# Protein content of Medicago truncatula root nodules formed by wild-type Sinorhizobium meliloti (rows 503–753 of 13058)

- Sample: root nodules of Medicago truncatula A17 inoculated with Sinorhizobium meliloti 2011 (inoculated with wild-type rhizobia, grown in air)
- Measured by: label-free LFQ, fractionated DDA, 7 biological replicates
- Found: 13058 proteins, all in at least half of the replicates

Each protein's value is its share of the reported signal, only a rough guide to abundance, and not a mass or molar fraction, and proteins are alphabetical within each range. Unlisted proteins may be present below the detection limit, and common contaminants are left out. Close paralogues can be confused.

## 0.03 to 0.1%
gene_or_accession,accession,protein,organism
11405260,G7L8G2,Pathogenesis-related protein bet V I family protein,Medicago truncatula
11405457,G7KGF6,Putative oligopeptidase A,Medicago truncatula
11405926,G7IPC0,Lipid transfer protein,Medicago truncatula
11407181,A2Q5G2,Putative small monomeric GTPase,Medicago truncatula
11408668,G7ITL8,Putative NAD(P)H dehydrogenase (Quinone),Medicago truncatula
11409509,G7IM80,Peroxidase,Medicago truncatula
11410244,G7IMW8,Importin subunit alpha,Medicago truncatula
11410760,G7IQ36,Farnesyl pyrophosphate synthase 2,Medicago truncatula
11410980,G7K6T2,60S ribosomal protein L13,Medicago truncatula
11411167,G7LBI9,Import receptor subunit TOM40-like protein,Medicago truncatula
11411545,B7FN46,RAB GTPase-like protein A1D,Medicago truncatula
11412053,G7JNS2,NAD-dependent aldehyde dehydrogenase family protein,Medicago truncatula
11412225,G7ITT4,Ribosomal protein,Medicago truncatula
11412374,G7L7H0,Malic enzyme,Medicago truncatula
11412511,Q2HW94,Blue (Type 1) copper domain,Medicago truncatula
11413023,G7KQ56,"Putative T-complex protein 1, theta subunit",Medicago truncatula
11413931,G7JG50,Coatomer subunit gamma,Medicago truncatula
11414537,G7JLV1,Elongation factor 1-alpha,Medicago truncatula
11414886,G7IDQ0,Cytochrome c oxidase subunit 5C,Medicago truncatula
11415756,G7LBF8,Glutathione peroxidase,Medicago truncatula
11415767,G7LDD8,Tubulin beta chain,Medicago truncatula
11416624,G7LEP9,Pyruvate dehydrogenase E1 component subunit alpha,Medicago truncatula
11418591,G7IE72,Putative molybdate-transporting ATPase,Medicago truncatula
11418835,G7IPL5,"3,4-dihydroxy-2-butanone 4-phosphate synthase",Medicago truncatula
11420195,G7KKP1,Kunitz type trypsin inhibitor / miraculin,Medicago truncatula
11420882,G7J567,14-3-3-like protein B,Medicago truncatula
11420905,G7K2W1,T-complex protein 1 subunit eta,Medicago truncatula
11421373,G7KYN5,"Putative chaperonin Cpn60/TCP-1 family, chaperone tailless complex polypeptide 1 (TCP-1)",Medicago truncatula
11422541,G7KN93,"Cytochrome c1, heme protein",Medicago truncatula
11424505,G7I6Z7,DEAD-box ATP-dependent RNA helicase-like protein,Medicago truncatula
11425110,G7IAN2,Tubulin beta chain,Medicago truncatula
11425116,Q1SL05,"Putative small GTPase superfamily, P-loop containing nucleoside triphosphate hydrolase",Medicago truncatula
11425151,G7ILF2,60S ribosomal protein L26-1,Medicago truncatula
11426304,G7L6H3,Glutathione S-transferase,Medicago truncatula
11426380,G7JMM6,26S proteasome non-ATPase regulatory subunit 6,Medicago truncatula
11426814,G7KAG6,"Cytochrome C oxidase, subunit VIb family protein",Medicago truncatula
11427109,G7LI02,Glutathione peroxidase,Medicago truncatula
11427296,G7I885,Aspartate-tRNA ligase,Medicago truncatula
11428376,G7IEJ2,Fumarate hydratase,Medicago truncatula
11428623,G7L7K0,Lipoxygenase,Medicago truncatula
11428802,G7J9U2,Transmembrane 9 superfamily member,Medicago truncatula
11428968,G7JXC6,Major intrinsic protein (MIP) family transporter,Medicago truncatula
11430287,Q155U3,Putative S-phase kinase-associated protein,Medicago truncatula
11430753,B7FFD7,Peptidylprolyl isomerase,Medicago truncatula
11431123,G7LGQ3,Putative Acid phosphatase,Medicago truncatula
11433612,G7KFM2,Peroxidase,Medicago truncatula
11433783,G7J2L7,"Putative chaperonin Cpn60/TCP-1 family, groEL-like apical domain, groEL-like equatorial",Medicago truncatula
11433850,Q1SKX2,70 kDa heat shock protein,Medicago truncatula
11434383,G7JVK0,D-3-phosphoglycerate dehydrogenase,Medicago truncatula
11434558,G7KH66,Protein disulfide isomerase-like protein,Medicago truncatula
11435682,G7KPD3,Glyoxysomal fatty acid beta-oxidation MFP-A protein,Medicago truncatula
11435762,G7KWY5,2Fe-2S ferredoxin-like protein,Medicago truncatula
11436300,G7KG90,"Putative Heat shock chaperonin-binding, tetratricopeptide-like helical domain-containing protein",Medicago truncatula
11438262,B7FL82,26S proteasome regulatory particle non-ATPase subunit 12,Medicago truncatula
11439310,G7IKA3,Pyruvate decarboxylase,Medicago truncatula
11439565,G7JJ57,Polyadenylate-binding protein RBP47C,Medicago truncatula
11440331,G7ILL5,26S proteasome non-ATPase regulatory subunit-like protein,Medicago truncatula
11441090,B7FKU7,Cysteine synthase,Medicago truncatula
11442078,G7KX22,Peroxidase,Medicago truncatula
11442639,G7KXA6,"Cytochrome b-c1 complex subunit Rieske, mitochondrial",Medicago truncatula
11443580,B7FMW7,Nascent polypeptide-associated complex subunit beta,Medicago truncatula
11443938,G7JHJ7,Putative purine-rich element binding protein family,Medicago truncatula
11444017,G7L970,Alanine aminotransferase,Medicago truncatula
11444431,G7KLJ7,Cytochrome b5-like heme/steroid-binding domain protein,Medicago truncatula
11444997,G7JQ29,S-adenosylmethionine synthase,Medicago truncatula
11445801,G7IAZ2,2-isopropylmalate synthase,Medicago truncatula
11446055,G7I8P7,26S proteasome regulatory particle triple-A ATPase protein,Medicago truncatula
11446466,B7FMW4,Nascent proteinassociated complex alpha chain,Medicago truncatula
11446673,G7JFF2,Putative sucrose-phosphate synthase,Medicago truncatula
25481767,A0A072TCT6,Universal stress family protein,Medicago truncatula
25482834,A0A072VHP3,Aspartic proteinase nepenthesin-like protein,Medicago truncatula
25482865,A0A072VS77,Methylenetetrahydrofolate reductase,Medicago truncatula
25483053,I3S100,NADH-ubiquinone oxidoreductase B16.6 subunit,Medicago truncatula
25483290,A0A072VTM8,Polyglutamine-binding protein,Medicago truncatula
25483710,A0A072VIS6,Late embryogenesis abundant protein,Medicago truncatula
25483983,A0A072VKP7,"ATPase, AAA-type, CDC48 protein",Medicago truncatula
25484086,I3T617,60S ribosomal L35-like protein,Medicago truncatula
25484198,B7FIZ2,NADH-ubiquinone oxidoreductase 39 kDa subunit,Medicago truncatula
25484298,A0A072VKL7,"Desacetoxyvindoline 4-hydroxylase, putative",Medicago truncatula
25484336,A0A072VMF0,Linker histone H1 and h5 family protein,Medicago truncatula
25485128,A0A072VQS5,Emp24/gp25L/p24 family protein,Medicago truncatula
25485453,A0A072VQ58,Fructose-bisphosphate aldolase,Medicago truncatula
25485524,A0A072W1U6,Serine/threonine protein phosphatase 2A regulatory subunit A,Medicago truncatula
25485594,A0A072VQR2,"Protein transporter Sec24-like CEF protein, putative",Medicago truncatula
25485703,A0A072VRS4,Putative small monomeric GTPase,Medicago truncatula
25487044,A0A072VAJ1,"Glutathione S-transferase, amino-terminal domain protein",Medicago truncatula
25487715,A0A072VC68,Fasciclin-like arabinogalactan protein,Medicago truncatula
25487884,A0A072VMU1,Mitochondrial inner membrane translocase subunit Tim17/Tim22/Tim23/peroxisomal protein PMP24,Medicago truncatula
25487948,Q2HVX2,Embryo-specific 3,Medicago truncatula
25488097,A0A072V5C1,Glyoxysomal fatty acid beta-oxidation MFP-A protein,Medicago truncatula
25488222,A0A072V6Z3,DEAD-box ATP-dependent RNA helicase,Medicago truncatula
25489010,A0A072UWX4,Small ubiquitin-related modifier,Medicago truncatula
25489024,A0A072UWF5,Eukaryotic aspartyl protease family protein,Medicago truncatula
25489575,B7FH72,NADH-ubiquinone reductase complex 1 MLRQ subunit,Medicago truncatula
25490085,G7ZWL8,GroES chaperonin,Medicago truncatula
25490097,A0A072V2E4,Aspartate aminotransferase,Medicago truncatula
25490151,A0A072V223,ATP-dependent 6-phosphofructokinase,Medicago truncatula
25490724,A0A072UY96,Fasciclin-like arabinogalactan protein,Medicago truncatula
25490877,I3S3K3,Peptidyl-prolyl cis-trans isomerase,Medicago truncatula
25490988,A0A072UXW6,N-acetyltransferase B complex (NatB) non catalytic subunit,Medicago truncatula
25491105,A0A072UYJ4,Peroxidase,Medicago truncatula
25491158,A0A072UFQ2,Putative inorganic diphosphatase,Medicago truncatula
25491248,A0A072UGQ1,Coatomer subunit beta,Medicago truncatula
25491385,A0A072UH84,Coatomer subunit beta,Medicago truncatula
25491393,A0A072UGG8,Heat shock 70 kDa protein,Medicago truncatula
25492484,I3SX98,Pathogenesis-related thaumatin family protein,Medicago truncatula
25492724,A0A072UL06,Dolichyl-diphosphooligosaccharide--protein glycosyltransferase 48 kDa subunit,Medicago truncatula
25493284,A0A072UQA3,26S proteasome regulatory particle triple-A ATPase protein,Medicago truncatula
25493872,A0A072UQP6,UDP-glucose 6-dehydrogenase,Medicago truncatula
25496290,A0A072UAE2,Peroxidase,Medicago truncatula
25496745,A0A072UBH0,Linker histone H1 and h5 family protein,Medicago truncatula
25497598,A0A072TX38,"Alpha-1,4-glucan-protein synthase",Medicago truncatula
25497604,I3SU22,NADH-ubiquinone reductase complex 1 MLRQ subunit,Medicago truncatula
25499599,A0A072U5K2,60S ribosomal protein L18-3,Medicago truncatula
25500066,A0A072TWJ3,Plastocyanin-like domain protein,Medicago truncatula
25500268,I3T3T7,40S ribosomal protein S8,Medicago truncatula
25501849,I3T2S0,60S acidic ribosomal protein,Medicago truncatula
25501936,A0A072TTY6,Acyl-coenzyme A oxidase,Medicago truncatula
25502038,A0A072TVZ2,Carboxy-terminal region remorin,Medicago truncatula
A0A072TVM3,A0A072TVM3,"Putative T-complex protein 1, zeta subunit",Medicago truncatula
A0A072UAF1,A0A072UAF1,"Putative SGS domain, HSP20-like chaperone, acetyltransferase A, auxiliary subunit",Medicago truncatula
A0A072UQB0,A0A072UQB0,Ozone-responsive stress-like protein,Medicago truncatula
A0A072V0J3,A0A072V0J3,Chalcone-flavonone isomerase family protein,Medicago truncatula
A0A072VBW0,A0A072VBW0,General regulatory factor 2,Medicago truncatula
A0A072VKU9,A0A072VKU9,Putative proteasome endopeptidase complex,Medicago truncatula
A2Q5T7,A2Q5T7,V-type proton ATPase subunit,Medicago truncatula
accB,accB,putative biotin carboxyl carrier protein of acetyl-CoA carboxylase (bccp),Sinorhizobium meliloti
accC,accC,putative biotin carboxylase,Sinorhizobium meliloti
ahcY,ahcY,putative adenosylhomocysteinase,Sinorhizobium meliloti
alaS,alaS,Alanyl-tRNA ligase,Sinorhizobium meliloti
argD,argD,Acetylornithine aminotransferase,Sinorhizobium meliloti
aroF,aroF,putative phospho-2-dehydro-3-deoxyheptonate aldolase,Sinorhizobium meliloti
asd,asd,Putative aspartate-semialdehyde dehydrogenase,Sinorhizobium meliloti
aTUB,A2Q5W0,Tubulin alpha chain,Medicago truncatula
B7FHV5,B7FHV5,Putative nucleophile aminohydrolase,Medicago truncatula
B7FLC5,B7FLC5,26S proteasome regulatory subunit N5,Medicago truncatula
betB,betB,Betaine aldehyde dehydrogenase badh oxidoreductase NAD protein,Sinorhizobium meliloti
CAD2,G7IYC1,Cinnamoyl-CoA reductase CAD2,Medicago truncatula
clpP1,clpP1,putative ATP-dependent CLP protease proteolytic subunit,Sinorhizobium meliloti
degP1,degP1,putative serine protease,Sinorhizobium meliloti
dnaJ,dnaJ,putative chaperone protein,Sinorhizobium meliloti
etfB1,etfB1,Putative electron transfer flavoprotein beta-subunit beta-ETF flavoprotein small subunit,Sinorhizobium meliloti
fdxB,fdxB,FdxB ferredoxin III,Sinorhizobium meliloti
G7I395,G7I395,Major intrinsic protein (MIP) family transporter,Medicago truncatula
G7I4F8,G7I4F8,Putative succinate dehydrogenase (Quinone),Medicago truncatula
G7IPS8,G7IPS8,T-complex protein 1 subunit gamma,Medicago truncatula
G7IRG5,G7IRG5,DnaJ-class molecular chaperone,Medicago truncatula
G7IT44,G7IT44,ATP-citrate synthase alpha chain protein,Medicago truncatula
G7IYF6,G7IYF6,Cellulose synthase-like protein D3,Medicago truncatula
G7J8C0,G7J8C0,Aminopeptidase,Medicago truncatula
G7J8M7,G7J8M7,Glutamate decarboxylase,Medicago truncatula
G7JJ97,G7JJ97,Aminomethyltransferase,Medicago truncatula
G7JNJ5,G7JNJ5,RNA recognition motif,Medicago truncatula
G7K0K8,G7K0K8,Emp24/gp25L/p24 family protein,Medicago truncatula
G7K0L3,G7K0L3,Peroxisomal acetoacetyl-coenzyme A thiolase,Medicago truncatula
G7K259,G7K259,Clathrin heavy chain,Medicago truncatula
G7K6R8,G7K6R8,Ubiquinol oxidase,Medicago truncatula
G7KEZ8,G7KEZ8,Gamma carbonic anhydrase-like protein,Medicago truncatula
G7L0K9,G7L0K9,Eukaryotic translation initiation factor 3 subunit A,Medicago truncatula
G7L5N3,G7L5N3,O-acyltransferase WSD1-like protein,Medicago truncatula
G7L5N4,G7L5N4,Cysteine synthase,Medicago truncatula
G7L826,G7L826,Cofilin/actin-depolymerizing factor-like protein,Medicago truncatula
G7L900,G7L900,3-hydroxyisobutyryl-CoA hydrolase-like protein,Medicago truncatula
G7L9H3,G7L9H3,NAD-dependent isocitrate dehydrogenase,Medicago truncatula
G7LCC0,G7LCC0,26S proteasome non-ATPase regulatory subunit 1 homolog,Medicago truncatula
G7LD29,G7LD29,Protein transporter Sec61 subunit alpha-like protein,Medicago truncatula
G7LGN0,G7LGN0,Drug resistance transporter-like ABC domain protein,Medicago truncatula
G7LIP6,G7LIP6,Dicarboxylate carrier protein,Medicago truncatula
gabD1,gabD1,putative succinate-semialdehyde dehydrogenase,Sinorhizobium meliloti
gap,gap,putative glyceraldehyde 3-phosphate dehydrogenase,Sinorhizobium meliloti
gatB,gatB,Putative glutamyl-tRNA amidotransferase subunit B,Sinorhizobium meliloti
greA,greA,Transcription elongation factor,Sinorhizobium meliloti
grpE,grpE,putative heat shock protein,Sinorhizobium meliloti
hflC,hflC,Putative hydrolase serine protease transmembrane protein,Sinorhizobium meliloti
hflX,hflX,Putative GTP-binding protein,Sinorhizobium meliloti
hpl1,Q7X9B3,9/13 hydroperoxide lyase,Medicago truncatula
hspC2,hspC2,HspC2 heat shock protein,Sinorhizobium meliloti
I3T5P2,I3T5P2,Copper ion-binding protein,Medicago truncatula
ID:35965264,ID:35965264,Import inner membrane translocase subunit TIM44,Sinorhizobium meliloti
ID:35965621,ID:35965621,Putative outer membrane protein,Sinorhizobium meliloti
ID:35965630,ID:35965630,putative transmembrane protein,Sinorhizobium meliloti
ID:35966520,ID:35966520,Putative organic hydroperoxide resistance protein,Sinorhizobium meliloti
ID:35966844,ID:35966844,Hypothetical protein signal peptide,Sinorhizobium meliloti
ID:35967220,ID:35967220,hypothetical protein,Sinorhizobium meliloti
ID:35967275,ID:35967275,putative YajC protein,Sinorhizobium meliloti
ID:35967443,ID:35967443,Hypothetical protein signal peptide,Sinorhizobium meliloti
ID:35967617,ID:35967617,Hypothetical protein,Sinorhizobium meliloti
ID:35967620,ID:35967620,hypothetical protein,Sinorhizobium meliloti
ID:35967688,ID:35967688,Putative ABC transporter ATP-binding transmembrane protein,Sinorhizobium meliloti
ID:35968084,ID:35968084,hypothetical protein,Sinorhizobium meliloti
ID:35968762,ID:35968762,putative aerobic cobaltochelatase,Sinorhizobium meliloti
ID:35973110,ID:35973110,hypothetical protein,Sinorhizobium meliloti
ID:35973222,ID:35973222,hypothetical protein,Sinorhizobium meliloti
ID:35973247,ID:35973247,Putative thioredoxin protein,Sinorhizobium meliloti
ID:35973291,ID:35973291,hypothetical protein,Sinorhizobium meliloti
ID:35973394,ID:35973394,Putative aldehyde dehydrogenase transmembrane protein,Sinorhizobium meliloti
ID:35973442,ID:35973442,hypothetical protein,Sinorhizobium meliloti
infC,infC,putative translation initiation factor IF-3 protein,Sinorhizobium meliloti
leuD,leuD,putative 3-isopropylmalate dehydratase small subunit,Sinorhizobium meliloti
lipA,lipA,putative lipoic acid synthetase,Sinorhizobium meliloti
lysC,lysC,putative aspartokinase,Sinorhizobium meliloti
metG,metG,putative methionyl-tRNA synthetase,Sinorhizobium meliloti
MTR_0034s0060,A0A072TI08,Rhamnose biosynthetic-like enzyme,Medicago truncatula
MTR_3g055480,Q8LKW2,Calmodulin-like protein 6b,Medicago truncatula
MTR_3g106430,G7JAE5,Flotillin-like,Medicago truncatula
MTR_4g056320,A0A072ULJ7,Legume lectin beta domain protein,Medicago truncatula
MTR_5g029640,G7KCF2,RNA recognition motif,Medicago truncatula
MTR_5g072480,G7KEA9,Ubiquitin-activating enzyme E1 1,Medicago truncatula
MTR_6g463200,A0A072UKX9,Nodule Cysteine-Rich (NCR) secreted peptide,Medicago truncatula
MTR_7g029760,A7KHA7,Nodule Cysteine-Rich (NCR) secreted peptide,Medicago truncatula
MTR_7g066870,A0A072U103,"Acetyl-CoA carboxylase, carboxyl transferase, alpha subunit",Medicago truncatula
MTR_7g069500,G7KSB3,Pyruvate decarboxylase,Medicago truncatula
MTR_7g081660,G7KU84,Nuclear RNA-binding-like protein,Medicago truncatula
MTR_7g100110,G7L0M8,Endoplasmic reticulum,Medicago truncatula
MTR_8g023550,G7L9X9,26S proteasome regulatory complex protein,Medicago truncatula
MTR_8g064590,B7FKB1,"Nucleic acid-binding, OB-fold-like protein",Medicago truncatula
MTR_8g098350,G7LHC5,Glutamate--cysteine ligase,Medicago truncatula
MTR_8g099450,A0A072U5V1,Nucleoside diphosphate kinase,Medicago truncatula
nod25,Q9LDI8,Nodulin-25,Medicago truncatula
PFP-ALPHA,G7IA37,Pyrophosphate--fructose 6-phosphate 1-phosphotransferase subunit alpha,Medicago truncatula
pnp,pnp,putative polyribonucleotide nucleotidyltransferase,Sinorhizobium meliloti
ppa,ppa,putative inorganic pyrophosphatase,Sinorhizobium meliloti
ppiB,ppiB,Putative peptidyl-prolyl cis-trans isomerase B,Sinorhizobium meliloti
ptsN,ptsN,putative nitrogen regulatory IIA protein,Sinorhizobium meliloti
purF,purF,"putative amidophosphoribosyltransferase,prpp amidotransferase",Sinorhizobium meliloti
purL,purL,putative phosphoribosylformyl glycinamidine synthetase II,Sinorhizobium meliloti
purQ,purQ,putative phosphoribosylformyl glycinamidine synthase I,Sinorhizobium meliloti
Q1SN32,Q1SN32,Pyruvate kinase,Medicago truncatula
rkpK,rkpK,UDP-glucose 6-dehydrogenase,Sinorhizobium meliloti
rplP,rplP,putative 50S ribosomal protein L16,Sinorhizobium meliloti
rplV,rplV,putative 50S ribosomal protein L22,Sinorhizobium meliloti
rpmB,rpmB,putative 50S ribosomal protein L28,Sinorhizobium meliloti
rpoD,rpoD,RNA polymerase sigma factor transcription regulation protein,Sinorhizobium meliloti
rpsI,rpsI,putative 30S ribosomal protein S9,Sinorhizobium meliloti
rrf,rrf,putative ribosome recycling factor (ribosome releasing factor),Sinorhizobium meliloti
sdhB,sdhB,putative succinate dehydrogenase iron-sulfur protein,Sinorhizobium meliloti
secA,secA,putative preprotein translocase SecA subunit,Sinorhizobium meliloti
sitA,sitA,Manganese ABC transporter periplasmic substrate binding protein,Sinorhizobium meliloti
sitB,sitB,Manganese ABC transporter ATPase,Sinorhizobium meliloti
VP1,B6DXD7,Pyrophosphate-energized vacuolar membrane proton pump,Medicago truncatula

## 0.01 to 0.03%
id,protein_id,description,matched_species
11414665,G7IC05,Putative valine--tRNA ligase,Medicago truncatula
11414689,B7FLX9,Nascent polypeptide-associated complex subunit beta,Medicago truncatula
11415233,G7IYL0,LRR receptor-like kinase,Medicago truncatula
11421611,B7FIZ6,Putative monodehydroascorbate reductase (NADH),Medicago truncatula
11425147,B7FIM7,Inorganic pyrophosphatase,Medicago truncatula
11443338,G7KWU8,Heat shock cognate 70 kDa protein,Medicago truncatula
A0A072UCB1,A0A072UCB1,Translocon-associated protein beta family-like protein,Medicago truncatula
ctpA,ctpA,Putative carboxy-terminal processing protease precursor signal peptide protein,Sinorhizobium meliloti
G7JEN5,G7JEN5,Plastid transketolase,Medicago truncatula
G7KH34,G7KH34,Indole-3-glycerol phosphate synthase,Medicago truncatula
G7KSW7,G7KSW7,60S ribosomal protein L30,Medicago truncatula